Leaf proteome of Passiflora setacea before virus inoculation [1-234 of 469]

Passiflora setacea is a wild passion fruit species used as a source of resistance to cowpea aphid-borne mosaic virus (CABMV), the potyvirus behind passion fruit woodiness. Its leaves were sampled before inoculation. Proteins were identified by matching to poplar (Populus trichocarpa) sequences, so names and gene codes are those of poplar homologues.

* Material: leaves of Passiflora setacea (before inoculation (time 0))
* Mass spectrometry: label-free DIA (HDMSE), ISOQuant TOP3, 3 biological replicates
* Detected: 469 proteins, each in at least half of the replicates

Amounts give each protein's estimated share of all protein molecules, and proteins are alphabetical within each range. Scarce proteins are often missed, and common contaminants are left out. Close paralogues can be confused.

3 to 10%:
* POPTR_010G200500v3 – Uncharacterized protein
* rbcL – Ribulose bisphosphate carboxylase large chain

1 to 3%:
* atpB – ATP synthase subunit beta, chloroplastic
* POPTR_001G309500v3 – Uncharacterized protein
* POPTR_002G189300v3 – Chlorophyll a-b binding protein, chloroplastic
* POPTR_005G130400v3 – Uncharacterized protein
* POPTR_007G015500v3 – Fructose-bisphosphate aldolase
* POPTR_009G015400v3 – Uncharacterized protein
* POPTR_010G171500v3 – Phosphoglycerate kinase
* POPTR_011G079500v3 – Chlorophyll a-b binding protein, chloroplastic
* POPTR_013G142800v3 – ATP synthase subunit alpha, mitochondrial
* POPTR_014G165100v3 – Chlorophyll a-b binding protein, chloroplastic
* psaC – Photosystem I iron-sulfur center
* psbB – Photosystem II CP47 reaction center protein
* psbD – Photosystem II D2 protein

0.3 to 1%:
* A9PAB9 – thioredoxin-dependent peroxiredoxin
* A9PF03 – Glyceraldehyde-3-phosphate dehydrogenase
* A9PI11 – Photosystem I reaction center subunit II, chloroplastic
* POPTR_001G002500v3 – RuBisCO large subunit-binding protein subunit beta, chloroplastic
* POPTR_001G034400v3 – NAC-A/B domain-containing protein
* POPTR_001G081500v3 – Photosystem I reaction center subunit III
* POPTR_001G110200v3 – Elongation factor Tu
* POPTR_001G335800v3 – Glyceraldehyde-3-phosphate dehydrogenase
* POPTR_001G348900v3 – Carbonic anhydrase
* POPTR_001G394400v3 – (S)-2-hydroxy-acid oxidase
* POPTR_001G407100v3 – Chlorophyll a-b binding protein, chloroplastic
* POPTR_0021s00380g – Aminomethyltransferase
* POPTR_002G007100v3 – Glyceraldehyde-3-phosphate dehydrogenase
* POPTR_002G055700v3 – 23 kDa subunit of oxygen evolving system of photosystem II
* POPTR_002G083500v3 – Photosystem II 22 kDa protein, chloroplastic
* POPTR_002G146300v3 – transketolase
* POPTR_002G185200v3 – Peptidyl-prolyl cis-trans isomerase
* POPTR_003G222400v3 – Uncharacterized protein
* POPTR_004G102500v3 – Uncharacterized protein
* POPTR_004G213400v3 – RuBisCO large subunit-binding protein subunit alpha
* POPTR_004G224400v3 – Uncharacterized protein
* POPTR_005G040700v3 – Histone H2A
* POPTR_005G112900v3 – Ferredoxin--NADP reductase, chloroplastic
* POPTR_005G154600v3 – ATP synthase subunit alpha
* POPTR_005G186800v3 – Thioredoxin domain-containing protein
* POPTR_005G206700v3 – Uncharacterized protein
* POPTR_005G251600v3 – Catalase
* POPTR_006G116800v3 – phosphopyruvate hydratase
* POPTR_006G130900v3 – Elongation factor 1-alpha
* POPTR_006G137500v3 – Peroxiredoxin Q, chloroplastic
* POPTR_006G165700v3 – Fructose-bisphosphate aldolase
* POPTR_006G229300v3 – Glycine cleavage system P protein
* POPTR_008G042700v3 – Uncharacterized protein
* POPTR_008G054000v3 – Uncharacterized protein
* POPTR_008G058500v3 – Ribulose bisphosphate carboxylase/oxygenase activase, chloroplastic
* POPTR_008G084500v3 – Phosphoglycerate kinase
* POPTR_008G100000v3 – Uncharacterized protein
* POPTR_009G009300v3 – Uncharacterized protein
* POPTR_009G085100v3 – Tubulin alpha chain
* POPTR_009G130100v3 – Peptidyl-prolyl cis-trans isomerase
* POPTR_010G029100v3 – Glutamine synthetase
* POPTR_010G055400v3 – Glyceraldehyde-3-phosphate dehydrogenase
* POPTR_010G071000v3 – Malate dehydrogenase
* POPTR_010G116600v3 – ATP synthase subunit beta
* POPTR_010G218700v3 – Elongation factor 1-alpha
* POPTR_011G162500v3 – Tubulin beta chain
* POPTR_012G088200v3 – Cell division cycle protein 48 homolog
* POPTR_013G007000v3 – Uncharacterized protein
* POPTR_013G102100v3 – Glutaredoxin-dependent peroxiredoxin
* POPTR_013G135500v3 – NADPH-protochlorophyllide oxidoreductase
* POPTR_013G148900v3 – Cytochrome b6-f complex iron-sulfur subunit
* POPTR_014G068200v3 – Uncharacterized protein
* POPTR_014G140500v3 – Glyceraldehyde-3-phosphate dehydrogenase
* POPTR_014G172400v3 – Chlorophyll a-b binding protein, chloroplastic
* POPTR_015G110000v3 – Clp R domain-containing protein
* POPTR_016G086500v3 – Uncharacterized protein
* POPTR_016G106900v3 – fructose-bisphosphatase
* POPTR_018G020600v3 – NADP-dependent glyceraldehyde-3-phosphate dehydrogenase
* POPTR_018G086700v3 – Malic enzyme
* POPTR_019G038200v3 – Uncharacterized protein
* POPTR_019G063100v3 – Chlorophyll a-b binding protein, chloroplastic
* POPTR_0274s002001g – S-adenosylmethionine synthase
* psaB – Photosystem I P700 chlorophyll a apoprotein A2
* psbA – Photosystem II protein D1
* psbC – Photosystem II CP43 reaction center protein
* SuSy1 – Sucrose synthase

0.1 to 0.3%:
* A9P9L3 – fructose-bisphosphate aldolase
* A9PBH6 – Enoyl-[acyl-carrier-protein] reductase [NADH], chloroplastic
* A9PCX3 – Serine hydroxymethyltransferase
* A9PGD4 – Chlorophyll a-b binding protein, chloroplastic
* A9PHQ2 – Clp R domain-containing protein
* atp1 – ATP synthase subunit alpha
* petA – Cytochrome f
* POPTR_001G042600v3 – Uncharacterized protein
* POPTR_001G042700v3 – Heat shock 70 kDa protein
* POPTR_001G046600v3 – 40S ribosomal protein S12
* POPTR_001G056700v3 – Chlorophyll a-b binding protein, chloroplastic
* POPTR_001G060200v3 – Peptidyl-prolyl cis-trans isomerase
* POPTR_001G061400v3 – Pyruvate dehydrogenase E1 component subunit beta
* POPTR_001G069100v3 – 40S ribosomal protein S27
* POPTR_001G087500v3 – Uncharacterized protein
* POPTR_001G104600v3 – Tubulin beta chain
* POPTR_001G134000v3 – Phosphoribulokinase
* POPTR_001G244800v3 – NAD(P)-binding domain-containing protein
* POPTR_001G286900v3 – Uncharacterized protein
* POPTR_001G307200v3 – Uncharacterized protein
* POPTR_001G320500v3 – Uncharacterized protein
* POPTR_001G346100v3 – Ribosomal protein L7/L12 C-terminal domain-containing protein
* POPTR_001G403300v3 – NADPH-protochlorophyllide oxidoreductase
* POPTR_001G466000v3 – Uncharacterized protein
* POPTR_001G471900v3 – Photosystem I reaction center subunit V, chloroplastic
* POPTR_0022s00530g – Stromal 70 kDa heat shock-related family protein
* POPTR_002G009800v3 – Catalase
* POPTR_002G053000v3 – NAD-dependent epimerase/dehydratase domain-containing protein
* POPTR_002G082100v3 – Uncharacterized protein
* POPTR_002G141700v3 – Malate dehydrogenase
* POPTR_002G171700v3 – Peptidase A1 domain-containing protein
* POPTR_003G004700v3 – Uncharacterized protein
* POPTR_003G043700v3 – RNA helicase
* POPTR_003G046200v3 – Pectin acetylesterase
* POPTR_003G052500v3 – Photosystem I reaction center subunit VI
* POPTR_003G099400v3 – Phosphoribulokinase
* POPTR_003G120300v3 – 3-hydroxy-3-methylglutaryl coenzyme A synthase
* POPTR_003G126100v3 – Glutathione peroxidase
* POPTR_003G129500v3 – Uncharacterized protein
* POPTR_003G143600v3 – Uncharacterized protein
* POPTR_003G184000v3 – Heat shock 70 kDa protein
* POPTR_003G195500v3 – Peptidase A1 domain-containing protein
* POPTR_004G013200v3 – Uncharacterized protein
* POPTR_004G014800v3 – F-ATPase gamma subunit
* POPTR_004G031500v3 – 16 kDa subunit of oxygen evolving system of photosystem II
* POPTR_004G054200v3 – Malate dehydrogenase
* POPTR_004G065200v3 – (S)-2-hydroxy-acid oxidase
* POPTR_004G073600v3 – Histidine kinase/HSP90-like ATPase domain-containing protein
* POPTR_004G074400v3 – UTP--glucose-1-phosphate uridylyltransferase
* POPTR_004G162400v3 – Fructose-bisphosphate aldolase
* POPTR_004G168000v3 – Uncharacterized protein
* POPTR_004G175800v3 – Uncharacterized protein
* POPTR_004G182000v3 – Chitin-binding type-1 domain-containing protein
* POPTR_004G190900v3 – Uncharacterized protein
* POPTR_004G196500v3 – Uncharacterized protein
* POPTR_004G208100v3 – Uncharacterized protein
* POPTR_005G010300v3 – Uncharacterized protein
* POPTR_005G098100v3 – Tr-type G domain-containing protein
* POPTR_005G100400v3 – Catalase
* POPTR_005G115300v3 – Histone H4
* POPTR_005G209500v3 – NAD-dependent epimerase/dehydratase domain-containing protein
* POPTR_005G239200v3 – Chlorophyll a-b binding protein, chloroplastic
* POPTR_005G241100v3 – Uncharacterized protein
* POPTR_005G254100v3 – Uncharacterized protein
* POPTR_006G086800v3 – NAD(P)-binding domain-containing protein
* POPTR_006G099500v3 – Chlorophyll a-b binding protein, chloroplastic
* POPTR_006G125500v3 – Uncharacterized protein
* POPTR_006G138600v3 – 20 kDa chaperonin, chloroplastic
* POPTR_006G197700v3 – Uncharacterized protein
* POPTR_006G250300v3 – GTP-binding nuclear protein
* POPTR_007G026400v3 – Succinate dehydrogenase [ubiquinone] flavoprotein subunit, mitochondrial
* POPTR_007G057200v3 – Ferredoxin--NADP reductase, chloroplastic
* POPTR_007G065700v3 – Uncharacterized protein
* POPTR_007G071300v3 – Photosystem II stability/assembly factor
* POPTR_007G129700v3 – fructokinase
* POPTR_008G002900v3 – Serine hydroxymethyltransferase
* POPTR_008G005000v3 – V-type proton ATPase catalytic subunit A
* POPTR_008G031700v3 – Uncharacterized protein
* POPTR_008G038100v3 – Uncharacterized protein
* POPTR_008G041000v3 – Chlorophyll a-b binding protein, chloroplastic
* POPTR_008G056300v3 – Uncharacterized protein
* POPTR_008G063800v3 – Sedoheptulose-1,7-bisphosphatase, chloroplastic
* POPTR_008G084400v3 – Phosphoglycerate kinase
* POPTR_008G100800v3 – Dihydrolipoyl dehydrogenase
* POPTR_008G126600v3 – Uncharacterized protein
* POPTR_008G149100v3 – Uncharacterized protein
* POPTR_008G167400v3 – NADP-dependent oxidoreductase domain-containing protein
* POPTR_008G171200v3 – Uncharacterized protein
* POPTR_009G040200v3 – Tubulin beta chain
* POPTR_009G047700v3 – alanine--glyoxylate transaminase
* POPTR_009G079700v3 – Heat shock 70 kDa protein, mitochondrial
* POPTR_009G081600v3 – Malate dehydrogenase
* POPTR_009G082100v3 – Uncharacterized protein
* POPTR_009G103700v3 – Uncharacterized protein
* POPTR_009G137800v3 – Vacuolar proton pump subunit B
* POPTR_009G146000v3 – NADP-dependent oxidoreductase domain-containing protein
* POPTR_009G150600v3 – UDP-glucuronate decarboxylase
* POPTR_009G153900v3 – Uncharacterized protein
* POPTR_010G045100v3 – Aminotransferase class I/classII large domain-containing protein
* POPTR_010G089400v3 – Uncharacterized protein
* POPTR_010G136800v3 – Uncharacterized protein
* POPTR_010G191200v3 – 60S acidic ribosomal protein P0
* POPTR_010G193300v3 – Sedoheptulose-1,7-bisphosphatase, chloroplastic
* POPTR_010G254700v3 – Uncharacterized protein
* POPTR_011G023900v3 – Uncharacterized protein
* POPTR_011G052700v3 – Ketol-acid reductoisomerase
* POPTR_011G063400v3 – Mg-protoporphyrin IX chelatase
* POPTR_011G079700v3 – 3-oxoacyl-[acyl-carrier-protein] synthase
* POPTR_011G096300v3 – Malate dehydrogenase
* POPTR_011G112700v3 – Uncharacterized protein
* POPTR_011G113500v3 – Uncharacterized protein
* POPTR_011G122400v3 – NADPH-protochlorophyllide oxidoreductase
* POPTR_011G150700v3 – Uncharacterized protein
* POPTR_011G165000v3 – Fructose-bisphosphate aldolase
* POPTR_012G096400v3 – Translation elongation factor EF1B beta/delta subunit guanine nucleotide exchange domain-containing protein
* POPTR_012G103000v3 – Uncharacterized protein
* POPTR_013G002200v3 – Uncharacterized protein
* POPTR_013G004100v3 – S-adenosylmethionine synthase
* POPTR_013G006100v3 – Uncharacterized protein
* POPTR_013G009500v3 – Uncharacterized protein
* POPTR_013G040600v3 – NAD-dependent epimerase/dehydratase domain-containing protein
* POPTR_013G056800v3 – Tubulin alpha chain
* POPTR_013G102800v3 – NADH:flavin oxidoreductase/NADH oxidase N-terminal domain-containing protein
* POPTR_013G127800v3 – Cysteine synthase
* POPTR_014G139500v3 – AAA+ ATPase domain-containing protein
* POPTR_014G154500v3 – Uncharacterized protein
* POPTR_014G155200v3 – Uncharacterized protein
* POPTR_014G171800v3 – Glucose-1-phosphate adenylyltransferase
* POPTR_015G007100v3 – Uncharacterized protein
* POPTR_015G041600v3 – Uncharacterized protein
* POPTR_015G062100v3 – Ribulose-phosphate 3-epimerase
* POPTR_015G080600v3 – Cell division cycle protein 48 homolog
* POPTR_015G101100v3 – glutamate-1-semialdehyde 2,1-aminomutase
* POPTR_015G112900v3 – Uncharacterized protein
* POPTR_015G131100v3 – Uncharacterized protein
* POPTR_016G003400v3 – Uncharacterized protein
* POPTR_016G036900v3 – Uncharacterized protein
* POPTR_016G091600v3 – Cell division cycle protein 48 homolog
* POPTR_016G136100v3 – Uncharacterized protein
* POPTR_017G029000v3 – Uncharacterized protein
* POPTR_017G059400v3 – Adenosylhomocysteinase
* POPTR_017G099100v3 – UDP-arabinopyranose mutase
* POPTR_018G027600v3 – Uncharacterized protein
* POPTR_018G049100v3 – Uncharacterized protein
* POPTR_018G084800v3 – Lactoylglutathione lyase
* POPTR_018G145200v3 – Ribosomal protein L12
* POPTR_019G042600v3 – Uncharacterized protein
* POPTR_019G048900v3 – Uroporphyrinogen decarboxylase
* psaA – Photosystem I P700 chlorophyll a apoprotein A1
* THI1 – Thiamine thiazole synthase, chloroplastic
* TUB16 – Beta-tubulin

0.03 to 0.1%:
* POPTR_002G013700v3 – Uncharacterized protein
* POPTR_008G166800v3 – Malate dehydrogenase

The top of the list is the photosynthetic machinery of a green leaf: RuBisCO, chlorophyll a-b binding proteins, photosystem I and II subunits, the cytochrome b6-f iron-sulfur subunit and Calvin cycle enzymes. Carbonic anhydrase and sucrose synthase also appear among the abundant proteins, in line with active carbon fixation and sucrose metabolism.